Os06g0174400, Os06g0174400 protein in Oryza sativa [Q9LWK1]

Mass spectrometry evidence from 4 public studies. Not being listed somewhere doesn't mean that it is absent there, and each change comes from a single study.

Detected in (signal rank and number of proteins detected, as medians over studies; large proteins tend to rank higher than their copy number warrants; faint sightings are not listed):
• shoot; #1500 of 4300 (1 study)
• shoot (Oryza sativa with Rhizoctonia solani); #1500 of 4300 (1 study)
• leaf; #4100 of 7500 (3 studies, 2600 to 4500)